# TCDM_14344, Translationally controlled tumor protein (TCTP) in Trypanosoma cruzi

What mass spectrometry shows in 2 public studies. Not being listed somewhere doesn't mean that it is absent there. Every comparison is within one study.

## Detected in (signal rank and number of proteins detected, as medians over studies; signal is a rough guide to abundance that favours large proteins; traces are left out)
* cultured cells (Trypanosoma cruzi with Rattus norvegicus): no. 150 of 3100 (1 study)
* cultured cells: no. 500 of 3400 (2 studies, 490 to 520)

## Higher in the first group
* metacyclic trypomastigotes vs epimastigotes — Trypanosoma cruzi Sylvio X10 metacyclic trypomastigotes purified from culture vs Trypanosoma cruzi Sylvio X10 epimastigotes from axenic culture — 1.4-fold (n=4)
* amastigotes vs epimastigotes — Trypanosoma cruzi Sylvio X10 amastigotes purified from infected H9-C2 cardiomyocyte cultures vs Trypanosoma cruzi Sylvio X10 epimastigotes from axenic culture — 2.5-fold (n=4)
* cell-derived trypomastigotes vs epimastigotes — Trypanosoma cruzi Sylvio X10 cell culture-derived trypomastigotes from infected H9-C2 cardiomyocyte cultures vs Trypanosoma cruzi Sylvio X10 epimastigotes from axenic culture — 3.6-fold (n=4)